**Sus scrofa SEC22B (Vesicle-trafficking protein SEC22b)**

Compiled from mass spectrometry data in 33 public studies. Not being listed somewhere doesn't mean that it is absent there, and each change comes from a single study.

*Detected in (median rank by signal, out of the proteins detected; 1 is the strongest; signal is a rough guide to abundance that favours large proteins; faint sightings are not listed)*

pancreas  no. 360 of 6500 (2 studies, 310 to 420)
pituitary gland  no. 390 of 6400 (1 study)
granulosa cells  no. 320 of 3700 (2 studies, 240 to 400)
stomach fundus  no. 300 of 2400 (1 study)
duodenum  no. 460 of 3500 (1 study)
breast  no. 380 of 2200 (1 study)
articular cartilage  no. 200 of 520 (1 study)
ileum  no. 500 of 3300 (1 study)
pancreatic ductal organoids  no. 890 of 8300 (1 study)
endometrium  no. 710 of 5100 (1 study)
distal colon  no. 590 of 3200 (1 study)
bladder urothelium  no. 240 of 490 (1 study)
stomach pylorus  no. 620 of 3000 (1 study)
liver  no. 750 of 3700 (2 studies, 740 to 760)
oocytes  no. 540 of 1700 (1 study)
IPEC-J2 cells (Sus scrofa with Salmonella enterica)  no. 600 of 2100 (1 study)
kidney  no. 770 of 3300 (1 study)
anterior pituitary cells  no. 1100 of 6400 (1 study)
cecum  no. 840 of 3500 (1 study)
left atrium  no. 1000 of 5200 (1 study)
lung  no. 980 of 4600 (1 study)
jejunum  no. 890 of 3500 (1 study)
right ventricle  no. 1100 of 5000 (1 study)
airway leukocytes  no. 800 of 2400 (1 study)
IPEC-J2 cells  no. 740 of 2000 (1 study)
jejunum  no. 620 of 1300 (1 study)
right atrium  no. 1200 of 5200 (1 study)
jejunum (Sus scrofa domesticus with Porcine epidemic diarrhea virus)  no. 610 of 1300 (1 study)
lung lower lobe  no. 1000 of 3200 (1 study)
left ventricle  no. 1300 of 5000 (1 study)
caudate nucleus  no. 1300 of 5100 (1 study)
longissimus dorsi muscle  no. 1300 of 5100 (1 study)
lung upper lobe  no. 1000 of 2900 (1 study)
cerebral cortex  no. 1300 of 4600 (1 study)
glomerulus  no. 800 of 1400 (1 study)
proximal colon  no. 1300 of 3500 (1 study)
lung  no. 1200 of 2400 (1 study)
heart  no. 940 of 1400 (1 study)
heart  no. 1300 of 2400 (1 study)
sperm  no. 1100 of 1700 (1 study)
vocal fold  no. 1100 of 1600 (1 study)
skeletal muscle  no. 1600 of 3000 (1 study)
heart left ventricle  no. 1900 of 3500 (1 study)

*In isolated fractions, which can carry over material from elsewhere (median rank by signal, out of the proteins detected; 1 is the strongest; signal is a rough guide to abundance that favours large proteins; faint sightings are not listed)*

gastric parietal cells, stimulation-associated vesicles  no. 100 of 2400 (1 study)
gastric parietal cells, tubulovesicles  no. 220 of 2400 (1 study)
liver, microsomes  no. 500 of 1800 (1 study)